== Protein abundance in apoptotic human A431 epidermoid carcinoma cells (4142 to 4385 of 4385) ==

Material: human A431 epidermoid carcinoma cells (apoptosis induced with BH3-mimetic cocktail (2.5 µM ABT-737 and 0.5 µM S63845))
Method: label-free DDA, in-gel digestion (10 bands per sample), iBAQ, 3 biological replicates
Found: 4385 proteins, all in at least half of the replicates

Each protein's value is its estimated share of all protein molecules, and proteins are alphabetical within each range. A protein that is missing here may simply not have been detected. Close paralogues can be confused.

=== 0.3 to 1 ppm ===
gene name	protein
ABCB8	Mitochondrial potassium channel ATP-binding subunit
ABCG2	Broad substrate specificity ATP-binding cassette transporter ABCG2
ABHD17B	Alpha/beta hydrolase domain-containing protein 17B
ABR	Active breakpoint cluster region-related protein
ADAM15	Disintegrin and metalloproteinase domain-containing protein 15
ADD3	Gamma-adducin
ADGRG1	Adhesion G-protein coupled receptor G1
AGRN	Agrin
AHNAK2	Protein AHNAK2
AKAP13	A-kinase anchor protein 13
ALG13	UDP-N-acetylglucosamine transferase subunit ALG13
ALPP/ALPG	Alkaline phosphatase, placental type
AMPD3	AMP deaminase 3
ANK3	Ankyrin-3
ANKRD17/ANKHD1	Ankyrin repeat domain-containing protein 17
ANKZF1	tRNA endonuclease ANKZF1
ANLN	Anillin
AP5Z1	AP-5 complex subunit zeta-1
ARHGAP27	Rho GTPase-activating protein 27
ATP11B	Phospholipid-transporting ATPase IF
ATR	Serine/threonine-protein kinase ATR
AVL9	Late secretory pathway protein AVL9 homolog
BAZ1B	Tyrosine-protein kinase BAZ1B
BCKDK	Branched-chain alpha-ketoacid dehydrogenase kinase
BRD4	Bromodomain-containing protein 4
BTAF1	TATA-binding protein-associated factor 172
C2CD5	C2 domain-containing protein 5
CAMSAP2	Calmodulin-regulated spectrin-associated protein 2
CANT1	Soluble calcium-activated nucleotidase 1
CARMIL1	F-actin-uncapping protein LRRC16A
CDCP1	CUB domain-containing protein 1
CDH13	Cadherin-13
CDKN2AIP	CDKN2A-interacting protein
CEBPZ	CCAAT/enhancer-binding protein zeta
CELSR1	Cadherin EGF LAG seven-pass G-type receptor 1
CELSR2	Cadherin EGF LAG seven-pass G-type receptor 2
CHM	Rab proteins geranylgeranyltransferase component A 1
CKM	Creatine kinase M-type
CLMN	Calmin
CLTCL1	Clathrin heavy chain 2
COIL	Coilin
COL4A2	Collagen alpha-2(IV) chain
COL5A1	Collagen alpha-1(V) chain
COL6A3	Collagen alpha-3(VI) chain
COL7A1	Collagen alpha-1(VII) chain
CUX1	Protein CASP
DCAF1	DDB1- and CUL4-associated factor 1
DDX20	Probable ATP-dependent RNA helicase DDX20
DICER1	Endoribonuclease Dicer
DIP2A	Disco-interacting protein 2 homolog A
DIS3L	DIS3-like exonuclease 1
DIS3L2	DIS3-like exonuclease 2
DNAH8	Dynein axonemal heavy chain 8
DOCK5	Dedicator of cytokinesis protein 5
DOCK6	Dedicator of cytokinesis protein 6
DOCK9	Dedicator of cytokinesis protein 9
DSC3	Desmocollin-3
ECD	Protein ecdysoneless homolog
EIF4G3	Eukaryotic translation initiation factor 4 gamma 3
EP300	Histone acetyltransferase p300
EPHB2	Ephrin type-B receptor 2
EXD2	Exonuclease 3'-5' domain-containing protein 2
EXT2	Exostosin-2
FAM83H	Protein FAM83H
FAT2	Protocadherin Fat 2
FBXW11	F-box/WD repeat-containing protein 11
FCSK	L-fucose kinase
FGD4	FYVE, RhoGEF and PH domain-containing protein 4
FIBP	Acidic fibroblast growth factor intracellular-binding protein
FKBP15	FK506-binding protein 15
FMR1	Fragile X messenger ribonucleoprotein 1
FNDC3B	Fibronectin type III domain-containing protein 3B
FRA10AC1	Protein FRA10AC1
FRK	Tyrosine-protein kinase FRK
FRYL	Protein furry homolog-like
FTSJ3	pre-rRNA 2'-O-ribose RNA methyltransferase FTSJ3
FYCO1	FYVE and coiled-coil domain-containing protein 1
GALNT4	Polypeptide N-acetylgalactosaminyltransferase 4
GCC2	GRIP and coiled-coil domain-containing protein 2
GCFC2	Intron Large complex component GCFC2
GGA1	ADP-ribosylation factor-binding protein GGA1
GNE	Bifunctional UDP-N-acetylglucosamine 2-epimerase/N-acetylmannosamine kinase
GNL2	Nucleolar GTP-binding protein 2
GOLGA4	Golgin subfamily A member 4
GPC1	Glypican-1
GRB7	Growth factor receptor-bound protein 7
GTF3C1	General transcription factor 3C polypeptide 1
HAL	Histidine ammonia-lyase
HDAC6	Protein deacetylase HDAC6
HERC5	E3 ISG15--protein ligase HERC5
HSPBAP1	HSPB1-associated protein 1
HSPG2	Basement membrane-specific heparan sulfate proteoglycan core protein
INPP5B	Type II inositol 1,4,5-trisphosphate 5-phosphatase
INTS1	Integrator complex subunit 1
INTS4	Integrator complex subunit 4
IQGAP3	Ras GTPase-activating-like protein IQGAP3
IRF2BP1	Interferon regulatory factor 2-binding protein 1
ITSN1	Intersectin-1
KDM3B	Lysine-specific demethylase 3B
KRT23	Keratin, type I cytoskeletal 23
LAMA3	Laminin subunit alpha-3
LAMB2	Laminin subunit beta-2
LARP4	La-related protein 4
LARP4B	La-related protein 4B
LIG3	DNA ligase 3
LONP2	Lon protease homolog 2, peroxisomal
LTN1	E3 ubiquitin-protein ligase listerin
LUZP1	Leucine zipper protein 1
LYPD3	Ly6/PLAUR domain-containing protein 3
MAP1S	Microtubule-associated protein 1S
MARK3	MAP/microtubule affinity-regulating kinase 3
MED14	Mediator of RNA polymerase II transcription subunit 14
MICU2	Calcium uptake protein 2, mitochondrial
MON1B	Vacuolar fusion protein MON1 homolog B
MPHOSPH10	U3 small nucleolar ribonucleoprotein protein MPP10
MRC2	C-type mannose receptor 2
MST1R	Macrophage-stimulating protein receptor
MTM1	Myotubularin
MTMR6	Phosphatidylinositol-3,5-bisphosphate 3-phosphatase MTMR6
MUC4	Mucin-4
MYH7	Myosin-7
MYLK	Myosin light chain kinase, smooth muscle
MYO5A	Unconventional myosin-Va
NAA35	N-alpha-acetyltransferase 35, NatC auxiliary subunit
NBAS	NBAS subunit of NRZ tethering complex
NIPBL	Nipped-B-like protein
NOL8	Nucleolar protein 8
NSMCE3	Non-structural maintenance of chromosomes element 3 homolog
NUDT12	NAD-capped RNA hydrolase NUDT12
NVL	Nuclear valosin-containing protein-like
OCLN	Occludin
OSBPL2	Oxysterol-binding protein-related protein 2
PARD3	Partitioning defective 3 homolog
PATJ	InaD-like protein
PBRM1	Protein polybromo-1
PCM1	Pericentriolar material 1 protein
PDCD11	Protein RRP5 homolog
PEX1	Peroxisomal ATPase PEX1
PIGR	Polymeric immunoglobulin receptor
PIK3C2A	Phosphatidylinositol 4-phosphate 3-kinase C2 domain-containing subunit alpha
PNPLA6	Patatin-like phospholipase domain-containing protein 6
POLDIP3	Polymerase delta-interacting protein 3
PREPL	Prolyl endopeptidase-like
PRRC2A	Protein PRRC2A
PRRC2C	Protein PRRC2C
PTPN9	Tyrosine-protein phosphatase non-receptor type 9
Q6ZSR9	Uncharacterized protein FLJ45252
QSOX1	Sulfhydryl oxidase 1
RABGAP1L	Rab GTPase-activating protein 1-like
RACGAP1	Rac GTPase-activating protein 1
RAI14	Ankycorbin
RALGAPA2	Ral GTPase-activating protein subunit alpha-2
RALGAPB	Ral GTPase-activating protein subunit beta
RASA1	Ras GTPase-activating protein 1
RASA2	Ras GTPase-activating protein 2
RASAL2	Ras GTPase-activating protein nGAP
RBBP6	E3 ubiquitin-protein ligase RBBP6
RBM10	RNA-binding protein 10
RBM26	RNA-binding protein 26
REPS1	RalBP1-associated Eps domain-containing protein 1
RIGI	Antiviral innate immune response receptor RIG-I
RNF31	E3 ubiquitin-protein ligase RNF31
RNF40	E3 ubiquitin-protein ligase BRE1B
RPUSD2	Pseudouridylate synthase RPUSD2
SBSN	Suprabasin
SEMG2	Semenogelin-2
SGSH	N-sulphoglucosamine sulphohydrolase
SIN3A	Paired amphipathic helix protein Sin3a
SLC12A9	Solute carrier family 12 member 9
SLC4A7	Sodium bicarbonate cotransporter 3
SMARCA1	SWI/SNF-related matrix-associated actin-dependent regulator of chromatin subfamily A member 1
SMARCA2	SWI/SNF-related matrix-associated actin-dependent regulator of chromatin subfamily A member 2
SMPD4	Sphingomyelin phosphodiesterase 4
SNTB2	Beta-2-syntrophin
SON	Protein SON
SOS1	Son of sevenless homolog 1
SPECC1L	Cytospin-A
SPG7	Mitochondrial inner membrane m-AAA protease component paraplegin
ST14	Suppressor of tumorigenicity 14 protein
STK10	Serine/threonine-protein kinase 10
STK11IP	Serine/threonine-protein kinase 11-interacting protein
STRIP1	Striatin-interacting protein 1
STXBP1	Syntaxin-binding protein 1
SVIL	Supervillin
TACC2	Transforming acidic coiled-coil-containing protein 2
TADA3	Transcriptional adapter 3
TAF2	Transcription initiation factor TFIID subunit 2
TANC1	Protein TANC1
TELO2	Telomere length regulation protein TEL2 homolog
TGM1	Protein-glutamine gamma-glutamyltransferase K
TGM3	Protein-glutamine gamma-glutamyltransferase E
TMLHE	Trimethyllysine dioxygenase, mitochondrial
TNS4	Tensin-4
TP53BP1	TP53-binding protein 1
TRAPPC8	Trafficking protein particle complex subunit 8
TRAPPC9	Trafficking protein particle complex subunit 9
TRIM32	E3 ubiquitin-protein ligase TRIM32
TRIP12	E3 ubiquitin-protein ligase TRIP12
TRRAP	Transformation/transcription domain-associated protein
TSC22D4	TSC22 domain family protein 4
TSR1	Pre-rRNA-processing protein TSR1 homolog
TUBGCP4	Gamma-tubulin complex component 4
TXNDC15	Thioredoxin domain-containing protein 15
ULBP2	UL16-binding protein 2
UNC119	Protein unc-119 homolog A
URB1	Nucleolar pre-ribosomal-associated protein 1
UTP20	Small subunit processome component 20 homolog
VPS13A	Intermembrane lipid transfer protein VPS13A
VPS13C	Intermembrane lipid transfer protein VPS13C
VPS41	Vacuolar protein sorting-associated protein 41 homolog
VPS8	Vacuolar protein sorting-associated protein 8 homolog
VWA8	von Willebrand factor A domain-containing protein 8
WASHC2A	WASH complex subunit 2A
WDR26	WD repeat-containing protein 26
WIPF2	WAS/WASL-interacting protein family member 2
XYLB	Xylulose kinase
YES1	Tyrosine-protein kinase Yes
YTHDC1	YTH domain-containing protein 1
ZNF185	Zinc finger protein 185
ZNF24	Zinc finger protein 24

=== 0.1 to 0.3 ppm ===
gene	protein
ATRX	Transcriptional regulator ATRX
BCR	Breakpoint cluster region protein
CHD1	Chromodomain-helicase-DNA-binding protein 1
DNMBP	Dynamin-binding protein
DOP1B	Protein DOP1B
DST	Dystonin
EFR3A	Protein EFR3 homolog A
GAK	Cyclin-G-associated kinase
HEG1	Protein HEG homolog 1
LAMA2	Laminin subunit alpha-2
LY75	Lymphocyte antigen 75
NBEAL1	Neurobeachin-like protein 1
OSBPL11/OSBPL10	Oxysterol-binding protein-related protein 11
PIK3CA	Phosphatidylinositol 4,5-bisphosphate 3-kinase catalytic subunit alpha isoform
PLXNA2	Plexin-A2
POLE	DNA polymerase epsilon catalytic subunit A
SCAF1	Splicing factor, arginine/serine-rich 19
THADA	tRNA (32-2'-O)-methyltransferase regulator THADA
TRIO	Triple functional domain protein
USP47	Ubiquitin carboxyl-terminal hydrolase 47
ZNFX1	NFX1-type zinc finger-containing protein 1

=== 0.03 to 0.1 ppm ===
gene name	protein
MED12	Mediator of RNA polymerase II transcription subunit 12
RYR2	Ryanodine receptor 2
SORL1	Sortilin-related receptor